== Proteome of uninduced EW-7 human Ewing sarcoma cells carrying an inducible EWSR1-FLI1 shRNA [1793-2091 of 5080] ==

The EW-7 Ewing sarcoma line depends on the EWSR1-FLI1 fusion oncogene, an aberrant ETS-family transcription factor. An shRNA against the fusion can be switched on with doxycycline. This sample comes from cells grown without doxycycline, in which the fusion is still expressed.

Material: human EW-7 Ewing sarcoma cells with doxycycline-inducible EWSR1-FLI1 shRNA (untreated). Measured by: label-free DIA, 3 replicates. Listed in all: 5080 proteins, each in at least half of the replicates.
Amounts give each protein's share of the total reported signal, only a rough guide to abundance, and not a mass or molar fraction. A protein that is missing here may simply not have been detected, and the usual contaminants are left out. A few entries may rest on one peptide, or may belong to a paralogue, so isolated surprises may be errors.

1793. PAF1  66 ppm
1794. ME2  66 ppm
1795. ETHE1  66 ppm
1796. SPR  65 ppm
1797. ATXN2  65 ppm
1798. POLR1A  65 ppm
1799. ACP1  65 ppm
1800. STAG2  65 ppm
1801. TASOR  65 ppm
1802. CISD2  65 ppm
1803. MRPL4  65 ppm
1804. NDUFB11  65 ppm
1805. AKR1C3  65 ppm
1806. QKI  65 ppm
1807. TIPRL  65 ppm
1808. GALNT2  65 ppm
1809. UBE3A  65 ppm
1810. HSDL2  65 ppm
1811. GNA13  65 ppm
1812. UQCRFS1  65 ppm
1813. SKIC2  65 ppm
1814. MRPL10  64 ppm
1815. GNE  64 ppm
1816. TLR2  64 ppm
1817. UBA3  64 ppm
1818. DNPEP  64 ppm
1819. RHOA  64 ppm
1820. JAK1  64 ppm
1821. GRPEL1  64 ppm
1822. DHX37  64 ppm
1823. TM9SF2  64 ppm
1824. NUP107  64 ppm
1825. GMPR2  64 ppm
1826. SGPL1  64 ppm
1827. DCPS  64 ppm
1828. LYPLA2  64 ppm
1829. ARHGEF12  64 ppm
1830. RACGAP1  64 ppm
1831. RAB1B  64 ppm
1832. CARS1  64 ppm
1833. RPL26  64 ppm
1834. SCAF4  64 ppm
1835. MEPCE  64 ppm
1836. GIMAP4  64 ppm
1837. PRXL2A  63 ppm
1838. HGS  63 ppm
1839. CACNA2D1  63 ppm
1840. ZW10  63 ppm
1841. NPM3  63 ppm
1842. STX7  63 ppm
1843. SF3A2  63 ppm
1844. TBL1XR1  63 ppm
1845. MGST3  63 ppm
1846. CBR3  63 ppm
1847. FKBP8  63 ppm
1848. FAM120A  63 ppm
1849. CASP3  63 ppm
1850. HCCS  63 ppm
1851. FMR1  63 ppm
1852. TSPO  63 ppm
1853. CSTF3  63 ppm
1854. ATP6V1E1  62 ppm
1855. RAPH1  62 ppm
1856. ANKFY1  62 ppm
1857. FLT1  62 ppm
1858. EHD1  62 ppm
1859. DLG1  62 ppm
1860. LSM7  62 ppm
1861. TRIP6  62 ppm
1862. PRKAG1  62 ppm
1863. TMEM30A  62 ppm
1864. CRYBG3  62 ppm
1865. PYCR2  62 ppm
1866. AAK1  62 ppm
1867. ERH  62 ppm
1868. PPP3CA  62 ppm
1869. SLC38A2  62 ppm
1870. RALA  62 ppm
1871. CTNNBL1  62 ppm
1872. RAB3GAP2  62 ppm
1873. EP400  61 ppm
1874. ZFYVE19  61 ppm
1875. QRICH1  61 ppm
1876. FECH  61 ppm
1877. TMED9  61 ppm
1878. ITGB6  61 ppm
1879. P4HA1  61 ppm
1880. TBC1D9B  61 ppm
1881. UBE4B  61 ppm
1882. MAPK3  61 ppm
1883. DFFA  61 ppm
1884. PPAT  61 ppm
1885. CHERP  61 ppm
1886. LARP4B  61 ppm
1887. USP48  61 ppm
1888. NGFR  61 ppm
1889. ENPEP  61 ppm
1890. CWC27  61 ppm
1891. DNAJB11  61 ppm
1892. TMEM43  61 ppm
1893. ARHGEF40  61 ppm
1894. RAB11A  60 ppm
1895. DENR  60 ppm
1896. NUP98  60 ppm
1897. ATP6V0A1  60 ppm
1898. FCGRT  60 ppm
1899. GLYR1  60 ppm
1900. MRPS34  60 ppm
1901. CALU  60 ppm
1902. UBFD1  60 ppm
1903. PSMF1  60 ppm
1904. ALDH5A1  60 ppm
1905. ARL1  60 ppm
1906. ELAC2  60 ppm
1907. SEC16A  60 ppm
1908. PCK1  60 ppm
1909. RBM12B  60 ppm
1910. NAGK  60 ppm
1911. SMARCA1  60 ppm
1912. POLR2E  60 ppm
1913. TRIP11  60 ppm
1914. TMEM33  60 ppm
1915. FAHD1  60 ppm
1916. MARCKS  60 ppm
1917. BMS1  60 ppm
1918. APPL1  60 ppm
1919. NOC3L  59 ppm
1920. GPHN  59 ppm
1921. HEATR5B  59 ppm
1922. IK  59 ppm
1923. PLPBP  59 ppm
1924. PNPO  59 ppm
1925. LAMA5  59 ppm
1926. RELA  59 ppm
1927. DDX19A  59 ppm
1928. DNAJA3  59 ppm
1929. SRI  59 ppm
1930. TPP1  59 ppm
1931. MIA3  59 ppm
1932. WDR43  58 ppm
1933. CNPY2  58 ppm
1934. PHAX  58 ppm
1935. NIPBL  58 ppm
1936. RMDN1  58 ppm
1937. PIGT  58 ppm
1938. DNAJC13  58 ppm
1939. STX12  58 ppm
1940. UACA  58 ppm
1941. NDRG2  58 ppm
1942. PI4KA  58 ppm
1943. DNTTIP2  58 ppm
1944. CUEDC2  58 ppm
1945. CCDC88A  58 ppm
1946. TATDN1  58 ppm
1947. SNRPB2  58 ppm
1948. SEC61A1  58 ppm
1949. TMT1B  58 ppm
1950. ELP2  58 ppm
1951. CNIH4  57 ppm
1952. NELFCD  57 ppm
1953. FTO  57 ppm
1954. PIWIL1  57 ppm
1955. ENSA  57 ppm
1956. YLPM1  57 ppm
1957. SCFD1  57 ppm
1958. FBXO22  57 ppm
1959. PIP4K2A  57 ppm
1960. ATP1B1  57 ppm
1961. NUFIP2  57 ppm
1962. GTF2F2  57 ppm
1963. PITHD1  57 ppm
1964. ZC3H14  57 ppm
1965. MAP2K2  57 ppm
1966. INTS2  57 ppm
1967. PDXDC1  57 ppm
1968. SUGP2  57 ppm
1969. NIPSNAP2  57 ppm
1970. TYMS  56 ppm
1971. EIF2B1  56 ppm
1972. MRPL37  56 ppm
1973. POLDIP2  56 ppm
1974. LDHAL6A  56 ppm
1975. FOCAD  56 ppm
1976. LPCAT1  56 ppm
1977. ADD3  56 ppm
1978. RBBP5  56 ppm
1979. PFDN4  56 ppm
1980. RAB3GAP1  56 ppm
1981. NDUFB10  56 ppm
1982. SUMF2  56 ppm
1983. MAST4  56 ppm
1984. ANKRD11  56 ppm
1985. SHROOM3  56 ppm
1986. NUCB1  56 ppm
1987. SRPK2  56 ppm
1988. HSPBP1  56 ppm
1989. LACTB2  56 ppm
1990. SLC15A1  56 ppm
1991. BTAF1  56 ppm
1992. LRP1  55 ppm
1993. THUMPD1  55 ppm
1994. DIDO1  55 ppm
1995. COPS6  55 ppm
1996. NUDT1  55 ppm
1997. CDK5RAP3  55 ppm
1998. CDKN2AIP  55 ppm
1999. CFLAR  55 ppm
2000. EPPK1  55 ppm
2001. ANKHD1  55 ppm
2002. NELFE  55 ppm
2003. CEP350  55 ppm
2004. SCD  55 ppm
2005. WDR5  55 ppm
2006. ANAPC1  55 ppm
2007. OSBP2  55 ppm
2008. FDXR  55 ppm
2009. HELLS  55 ppm
2010. MRPS9  55 ppm
2011. SDCBP  55 ppm
2012. DIABLO  55 ppm
2013. NDUFS8  55 ppm
2014. NCOA5  55 ppm
2015. AHNAK2  55 ppm
2016. SRSF10  55 ppm
2017. LRP2  54 ppm
2018. GLS  54 ppm
2019. MYDGF  54 ppm
2020. ATP6V0D1  54 ppm
2021. SNX3  54 ppm
2022. MRPS22  54 ppm
2023. PPP1R7  54 ppm
2024. PITPNA  54 ppm
2025. H2AC21  54 ppm
2026. NT5C2  54 ppm
2027. DCAF1  54 ppm
2028. AGL  54 ppm
2029. RBM26  54 ppm
2030. EPB41L1  54 ppm
2031. ERAP1  54 ppm
2032. RCN1  54 ppm
2033. TOMM20  54 ppm
2034. MRPL1  54 ppm
2035. SMC5  54 ppm
2036. PPP1R9B  54 ppm
2037. ACTR10  54 ppm
2038. STRN  54 ppm
2039. GAK  54 ppm
2040. COX6C  54 ppm
2041. GNA11  54 ppm
2042. DNAH5  53 ppm
2043. L1RE1  53 ppm
2044. SPTLC1  53 ppm
2045. NUP160  53 ppm
2046. CDK9  53 ppm
2047. VPS4A  53 ppm
2048. AK1  53 ppm
2049. PPP3R1  53 ppm
2050. PFN2  53 ppm
2051. LEMD2  53 ppm
2052. CEBPZ  53 ppm
2053. PSPH  53 ppm
2054. TBCE  53 ppm
2055. PPFIBP1  53 ppm
2056. SWAP70  53 ppm
2057. MRPL2  53 ppm
2058. MRPL19  53 ppm
2059. MTX1  53 ppm
2060. PQBP1  53 ppm
2061. CHCHD1  53 ppm
2062. DIMT1  53 ppm
2063. FAM98B  53 ppm
2064. ABCB11  53 ppm
2065. SYPL1  53 ppm
2066. RABGAP1  53 ppm
2067. NUTF2  52 ppm
2068. THNSL1  52 ppm
2069. FNTA  52 ppm
2070. WBP11  52 ppm
2071. JMJD6  52 ppm
2072. EXOSC8  52 ppm
2073. NIBAN2  52 ppm
2074. METTL3  52 ppm
2075. SNRPF  52 ppm
2076. POLD2  52 ppm
2077. PCNP  52 ppm
2078. MYO5A  52 ppm
2079. CPNE1  52 ppm
2080. PBRM1  52 ppm
2081. TGFB1  52 ppm
2082. ARPC1A  52 ppm
2083. UBE2M  52 ppm
2084. COX7A2  51 ppm
2085. VPS45  51 ppm
2086. CHTOP  51 ppm
2087. C8orf33  51 ppm
2088. EPS15L1  51 ppm
2089. REEP5  51 ppm
2090. EIF2B4  51 ppm
2091. CASP7  51 ppm